**EXOSC2 Exosome complex component RRP4 in Homo sapiens (entries 1 to 233 of 701)**

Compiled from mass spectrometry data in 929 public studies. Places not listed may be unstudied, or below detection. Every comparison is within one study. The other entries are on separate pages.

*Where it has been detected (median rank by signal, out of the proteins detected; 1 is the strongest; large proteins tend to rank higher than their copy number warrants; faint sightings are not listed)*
• IMR-32 cells; no. 330 of 3200 (1 study)
• mammary xenograft tumor (Homo sapiens with Mus musculus); no. 760 of 8100 (1 study)
• epithelium overlying fibroblastic foci; no. 550 of 2500 (1 study)
• AGS cells; no. 820 of 5300 (3 studies, 780 to 2200)
• 1321N1 cells; no. 1400 of 11000 (1 study)
• MFM223 and MDA-MB-231 cells; no. 1100 of 6900 (1 study)
• PSN1 cells; no. 1300 of 8900 (1 study)
• trophectoderm-like cells; no. 1300 of 8600 (1 study)
• SF188 cells; no. 780 of 2800 (1 study)
• CD8+ T cells; no. 800 of 2900 (1 study)
• QBI-293 cells; no. 1300 of 7000 (1 study)
• neural stem cells; no. 1400 of 8400 (2 studies, 1300 to 1500)
• SK-MEL-147 cells; no. 1400 of 8000 (1 study)
• NCI-H23 cells; no. 1200 of 5400 (2 studies)
• ventricular zone; no. 830 of 2600 (1 study)
• OECM-1 cells; no. 1400 of 6700 (1 study)
• BLM cells; no. 1500 of 7700 (1 study)
• A2780 cells; no. 1500 of 7300 (3 studies, 1200 to 1600)
• cultured cancer cells; no. 1600 of 8300 (1 study)
• DU145 cells; no. 1400 of 6200 (2 studies, 1000 to 1700)
• induced pluripotent stem cells; no. 1500 of 7300 (18 studies, middle half 1300 to 2200)
• KM12SM cells; no. 1400 of 6700 (1 study)
• iPSC-derived dopaminergic neurons; no. 1700 of 8800 (1 study)
• SK-MEL-2 cells; no. 1400 of 6600 (1 study)
• KBM-7 cells; no. 1600 of 7500 (1 study)
• pluripotent stem cells; no. 1400 of 5600 (1 study)
• HEK293A cells; no. 1200 of 4400 (1 study)
• HMy2.C1R cells; no. 1600 of 7700 (1 study)
• ES-2 cells; no. 1300 of 4800 (1 study)
• CD4+ T cells; no. 1700 of 7700 (2 studies, 1100 to 2200)
• AML blasts; no. 1400 of 5800 (2 studies, 1300 to 1500)
• mobilized peripheral blood CD34+ cells; no. 1700 of 8300 (1 study)
• LS180 cells; no. 2000 of 11000 (1 study)
• LUHMES cells; no. 1300 of 4700 (2 studies, 950 to 1700)
• HAP1 cells; no. 1600 of 7000 (12 studies, middle half 1500 to 2200)
• OPM-2 cells; no. 1700 of 8100 (1 study)
• MelJuSo cells; no. 1400 of 5000 (2 studies, 1200 to 1500)
• N/TERT-1 keratinocytes; no. 1600 of 6900 (1 study)
• H9 embryonic stem cells; no. 1300 of 4600 (1 study)
• HSC-6 cells; no. 1100 of 3200 (1 study)
• KYSE-270 cells; no. 1800 of 8300 (1 study)
• OV81.2 cells; no. 1700 of 7200 (1 study)
• LP-1 cells; no. 1800 of 8100 (1 study)
• KM12 cells; no. 1500 of 5500 (2 studies, 1400 to 1500)
• A431 cells; no. 1800 of 7900 (3 studies, 1400 to 2100)
• H1299 cells; no. 1700 of 7300 (3 studies, 920 to 4100)
• SW1463 cells; no. 1900 of 8600 (1 study)
• embryonic stem cells; no. 1700 of 7100 (6 studies, 1200 to 3300)
• MDA-MB-231-LM2 cells; no. 1500 of 5600 (1 study)
• T-REx-293 cells; no. 1700 of 7100 (2 studies, 1700 to 1800)
• KM12C cells; no. 1700 of 6800 (1 study)
• neural progenitor cells; no. 1700 of 6500 (4 studies, 960 to 2100)
• A549 cells (Homo sapiens with Influenza A virus); no. 1700 of 7100 (4 studies, 290 to 2500)
• LPS141 cells; no. 1700 of 6600 (1 study)
• cortical plate; no. 1100 of 2600 (1 study)
• MV4-11 cells; no. 1700 of 6300 (6 studies, 1600 to 2900)
• RKO cells; no. 1500 of 5200 (9 studies, middle half 1200 to 2100)
• iPSC-derived cardiomyocyte differentiation culture; no. 1400 of 4400 (1 study)
• HEK293T cells; no. 1500 of 5400 (44 studies, middle half 1300 to 2000)
• SW620 cells; no. 1700 of 6700 (4 studies, 1400 to 2000)
• H460 cells; no. 1500 of 4800 (2 studies, 1100 to 1900)
• LM3 cells; no. 1500 of 5300 (1 study)
• K562 cells; no. 1600 of 5900 (23 studies, middle half 1400 to 1800)
• iPSC-derived endothelial cells; no. 1800 of 6700 (1 study)
• MD55A3 cells; no. 1900 of 7700 (1 study)
• NCI-H292 cells; no. 1700 of 6000 (1 study)
• SW480 cells; no. 1800 of 6900 (7 studies, 1100 to 2700)
• LN-229 cells; no. 1200 of 2900 (1 study)
• A673 cells; no. 1700 of 5900 (2 studies, 1500 to 1900)
• pancreatic cancer cells; no. 1700 of 6300 (3 studies, 1200 to 1800)
• glioma stem cells; no. 1900 of 7000 (3 studies, 1600 to 2100)
• JeKo-1 cells; no. 1700 of 5500 (1 study)
• HEK293 Flp-In cells; no. 2100 of 8400 (1 study)
• BEAS-2B cells; no. 1600 of 5100 (2 studies, 1500 to 1700)
• OV231 cells; no. 1900 of 7200 (1 study)
• AC16 cells; no. 1800 of 6500 (2 studies, 1500 to 2100)
• A549 cells (Homo sapiens with Human adenovirus C serotype 5); no. 1700 of 5600 (1 study)
• naive T cells; no. 1700 of 5400 (1 study)
• LS1034 cells; no. 2000 of 7900 (1 study)
• prostate cancer cells; no. 2100 of 8400 (2 studies, 2000 to 2200)
• SK-N-BE(2)-C cells; no. 1600 of 4700 (1 study)
• tumor pericytes; no. 1700 of 5600 (1 study)
• Flp-In 293 cells; no. 2000 of 7700 (1 study)
• SaOS-2 cells; no. 1900 of 7000 (1 study)
• IGROV1 cells; no. 1700 of 5200 (1 study)
• iPSC-derived podocytes; no. 1400 of 3400 (1 study)
• HT-1080 cells; no. 1600 of 5000 (5 studies, 1300 to 2500)
• leukemic stem/progenitor cells; no. 2100 of 7800 (1 study)
• A375R cells; no. 1800 of 5600 (1 study)
• embryo; no. 810 of 1200 (1 study)
• Huh7 cells; no. 2000 of 7200 (11 studies, middle half 1300 to 2500)
• peripheral blood mononuclear cells; no. 1800 of 5900 (5 studies, 1000 to 3800)
• medulloblastoma; no. 2100 of 7700 (2 studies, 1800 to 2400)
• SCC-25 cells; no. 1400 of 3300 (1 study)
• HEK293 cells; no. 1900 of 6000 (44 studies, middle half 1500 to 2200)
• dermal microvascular endothelial cells; no. 2000 of 6700 (2 studies, 1700 to 2200)
• HD-MB03 cells; no. 1600 of 4300 (2 studies, 1200 to 2000)
• A1847 cells; no. 1600 of 4400 (1 study)
• EGI-1 cells; no. 1800 of 5800 (1 study)
• CD34+ bone marrow cells; no. 1500 of 4100 (1 study)
• JHOC-5 cells; no. 2000 of 6900 (2 studies, 1800 to 2200)
• Huh-7 Lunet cells; no. 1300 of 2700 (1 study)
• jejunal enteroids; no. 2000 of 6700 (1 study)
• H4 neuroglioma cells; no. 1400 of 3500 (1 study)
• 1411H cells; no. 1100 of 2100 (1 study)
• triple-negative breast cancer cells; no. 1200 of 2300 (1 study)
• NCI-H1568 cells; no. 2100 of 7200 (1 study)
• SH-SY5Y cells; no. 2100 of 7300 (14 studies, middle half 1800 to 2500)
• NCI-H1975 cells; no. 2200 of 7900 (1 study)
• OE33 cells; no. 1700 of 4600 (2 studies, 1600 to 1700)
• iPS cells; no. 1500 of 3800 (4 studies, 1200 to 2800)
• colon cancer cells; no. 1900 of 6100 (1 study)
• U2OS cells; no. 1700 of 4700 (19 studies, middle half 1500 to 2100)
• SUM159PT cells; no. 1800 of 5600 (5 studies, 550 to 2000)
• Kasumi-1 cells; no. 1700 of 4500 (3 studies, 1100 to 3000)
• Merkel cell carcinoma xenograft tumor (Homo sapiens with Mus musculus); no. 2600 of 11000 (1 study)
• Huh7 cells (Homo sapiens with MERS coronavirus); no. 2100 of 6900 (1 study)
• U-87 MG cells; no. 2200 of 7900 (2 studies, 1700 to 2800)
• Jurkat cells; no. 1900 of 5900 (18 studies, middle half 1700 to 2200)
• CuFi-5 cells; no. 1500 of 3700 (1 study)
• MKL-1 cells (Homo sapiens with Merkel cell polyomavirus); no. 1600 of 3900 (1 study)
• MO3.13 cells; no. 1200 of 2400 (2 studies, 990 to 1500)
• SK-N-BE(2) cells; no. 2000 of 6600 (2 studies, 2000 to 2100)
• A375 cells; no. 2000 of 6000 (13 studies, middle half 1600 to 2300)
• DLD-1 cells; no. 1700 of 4600 (7 studies, 1500 to 2200)
• 293T cells; no. 1900 of 5400 (2 studies, 1600 to 2200)
• MCF10A cells; no. 2200 of 7200 (5 studies, 1700 to 2700)
• HCT116 cells; no. 1900 of 5400 (32 studies, middle half 1500 to 2500)
• acute myeloid leukemia cells; no. 1700 of 4300 (1 study)
• telencephalic organoids; no. 2000 of 5900 (1 study)
• 293T cells (Homo sapiens with Severe acute respiratory syndrome coronavirus 2); no. 2300 of 7600 (1 study)
• 451Lu cells; no. 1600 of 4000 (1 study)
• Huh7 cells (Homo sapiens with Severe acute respiratory syndrome coronavirus 2); no. 2000 of 5900 (2 studies, 1700 to 2300)
• SCaBER cells; no. 1900 of 5400 (1 study)
• T47D cells; no. 2000 of 5600 (5 studies, 1500 to 3000)
• BT-474 cells; no. 2000 of 5800 (4 studies, 1600 to 3200)
• BE(2)-C cells; no. 1900 of 5400 (2 studies, 1600 to 2300)
• LNCaP cells; no. 2100 of 6100 (6 studies, 1400 to 2600)
• K029A cells; no. 2100 of 6300 (1 study)
• A549 cells (Homo sapiens with Simian adenovirus Y25 with Severe acute respiratory syndrome coronavirus 2); no. 2100 of 6400 (1 study)
• imBMEP-A cells; no. 1600 of 3500 (1 study)
• H1688 cells; no. 1200 of 2200 (1 study)
• Huh1 cells; no. 2000 of 5900 (2 studies, 1600 to 2400)
• LS174T cells; no. 1800 of 4700 (2 studies, 1600 to 2100)
• SNU-423 cells; no. 2200 of 6600 (1 study)
• OMM2.3 cells; no. 1500 of 3300 (1 study)
• medulloblastoma tumor; no. 2400 of 8300 (1 study)
• THP-1 cells (Homo sapiens with Semliki Forest virus); no. 1900 of 4900 (1 study)
• peripheral blood AML blasts; no. 2000 of 5500 (1 study)
• cervical squamous cell carcinoma cells; no. 2100 of 6300 (1 study)
• SU.86.86 cells; no. 2400 of 7900 (1 study)
• THP-1 cells; no. 1900 of 5100 (15 studies, middle half 1800 to 2300)
• CD8+ CAR-T cells; no. 2200 of 6400 (1 study)
• MDA-MB-231 cells; no. 1900 of 4900 (31 studies, middle half 1600 to 2300)
• Ewing sarcoma cells; no. 2300 of 7300 (1 study)
• AC16 cells (Homo sapiens with Severe acute respiratory syndrome coronavirus 2); no. 1800 of 4400 (1 study)
• lymphoma cell lines; no. 2600 of 9100 (1 study)
• OCI cells; no. 1500 of 2900 (1 study)
• MEG-01 cells; no. 2300 of 7300 (2 studies, 1900 to 2800)
• IMR-90 cells; no. 2400 of 7500 (1 study)
• OCI-AML2 cells; no. 2000 of 5200 (2 studies, 1100 to 2900)
• T-ALL cells; no. 2400 of 7500 (1 study)
• skin tumor; no. 2200 of 6500 (1 study)
• AML cells; no. 2100 of 6000 (3 studies, 1100 to 3300)
• H441 cells; no. 2400 of 7700 (2 studies, 1800 to 3100)
• SEM cells; no. 2500 of 8100 (1 study)
• Huh7 xenograft tumor (Homo sapiens with Mus musculus); no. 1800 of 4400 (1 study)
• iPSC-derived microglia; no. 2300 of 6700 (2 studies, 2200 to 2300)
• D283 Med cells; no. 2700 of 9600 (1 study)
• AsPC-1 cells; no. 2000 of 5300 (2 studies, 1800 to 2200)
• RD cells; no. 2400 of 7700 (2 studies, 2400 to 2500)
• HSMM-C3 cells; no. 1800 of 4100 (1 study)
• NCI-H660 cells; no. 2700 of 9500 (1 study)
• NB1 cells; no. 2500 of 8300 (2 studies, 2400 to 2700)
• peripheral blood leukemia cells; no. 2100 of 5600 (3 studies, 2000 to 2200)
• memory T cells; no. 2100 of 5500 (1 study)
• 22Rv1 cells; no. 2100 of 6000 (5 studies, 1400 to 2700)
• HBEC3-KT cells; no. 1900 of 4600 (1 study)
• RPMI-8226 cells; no. 2200 of 6200 (2 studies, 1900 to 2500)
• HPNE cells; no. 2000 of 4900 (1 study)
• BJ-5ta cells; no. 2200 of 6400 (1 study)
• Huh7 cells (Homo sapiens with Poliovirus); no. 1200 of 1800 (1 study)
• Huh7 cells (Homo sapiens with SARS coronavirus); no. 2300 of 6500 (1 study)
• cerebral organoids; no. 2300 of 6800 (5 studies, 2200 to 4400)
• rectal cancer; no. 1800 of 4000 (1 study)
• CHLA-266 cells; no. 1500 of 2700 (1 study)
• Caco-2 cells; no. 2100 of 5700 (4 studies, 1800 to 2400)
• HepAD38 cells; no. 1900 of 4400 (1 study)
• A549 cells; no. 2300 of 6300 (24 studies, middle half 2000 to 2800)
• ChiPS4 cells; no. 1800 of 3900 (1 study)
• HK-2 cells (Homo sapiens with Severe acute respiratory syndrome coronavirus 2); no. 1900 of 4300 (1 study)
• 143B cells; no. 1900 of 4500 (1 study)
• small airway; no. 1500 of 2600 (1 study)
• Huh7 cells (Homo sapiens with Zika virus); no. 1200 of 1800 (1 study)
• brainstem organoids; no. 1600 of 3000 (1 study)
• Caco-2 cells (Homo sapiens with Severe acute respiratory syndrome coronavirus 2); no. 2000 of 5100 (4 studies, 1600 to 2500)
• Hep3B2.1-7 cells; no. 2300 of 6600 (1 study)
• skin; no. 2000 of 5000 (4 studies, 1700 to 3200)
• MOLM-13 cells; no. 2500 of 7600 (2 studies, 2000 to 3000)
• HepG2 cells; no. 2300 of 6200 (19 studies, middle half 1600 to 2400)
• SK-N-SH cells (Homo sapiens with West Nile virus); no. 1600 of 3200 (1 study)
• HMC3 cells; no. 2600 of 8100 (2 studies, 1000 to 4100)
• Huh7 cells (Homo sapiens with Dengue virus); no. 1200 of 1800 (1 study)
• AMO-1 cells; no. 2100 of 5300 (1 study)
• induced neurons; no. 2400 of 6700 (4 studies, 1800 to 4800)
• MIA PaCa-2 cells; no. 2300 of 6100 (9 studies, middle half 1700 to 2600)
• MOLT-4 cells; no. 2200 of 5600 (2 studies, 1600 to 2700)
• U1 cells (Homo sapiens with Human immunodeficiency virus 1); no. 2300 of 6400 (1 study)
• SK-N-SH cells (Homo sapiens with Severe acute respiratory syndrome coronavirus 2); no. 2000 of 4600 (1 study)
• HPAC cells; no. 2300 of 6100 (1 study)
• SW1990 cells; no. 2400 of 7000 (1 study)
• Ewing sarcoma xenograft tumors (Homo sapiens with Mus musculus); no. 2200 of 5600 (1 study)
• Calu-3 cells; no. 2500 of 7400 (2 studies, 2000 to 3000)
• articular chondrocytes; no. 2500 of 7200 (1 study)
• neuroblastoma cells; no. 1800 of 3800 (1 study)
• hESC-derived organoids; no. 2500 of 7200 (1 study)
• EA.hy926 cells; no. 2600 of 7900 (2 studies, 2100 to 3200)
• T24 cells; no. 1900 of 4400 (4 studies, 1100 to 3700)
• HPAF-II cells; no. 2100 of 4900 (1 study)
• SUP-T1 cells; no. 1500 of 2700 (2 studies, 1300 to 1800)
• MM.1S cells; no. 2300 of 5900 (7 studies, 1400 to 3300)
• hepatic progenitor cells; no. 1700 of 3400 (1 study)
• iPSC-derived cardiac cells; no. 2500 of 6800 (1 study)
• skin-derived mast cells; no. 1900 of 4100 (1 study)
• cancer cell lines; no. 2500 of 6900 (2 studies, 2300 to 2700)
• UM-UC-3 cells; no. 1900 of 4100 (2 studies)
• DAOY cells; no. 2300 of 5900 (2 studies, 1800 to 2800)
• teratoma; no. 1800 of 3400 (1 study)
• HT-29 cells; no. 2600 of 7500 (5 studies, 1700 to 4500)
• pancreatic duct-like organoids; no. 2200 of 5200 (2 studies, 1800 to 2500)
• iPSC-derived cardiomyocytes; no. 2400 of 6100 (6 studies, 1000 to 3200)
• double-positive cells; no. 2300 of 5800 (1 study)
• patient-derived tumoroids; no. 2500 of 6600 (1 study)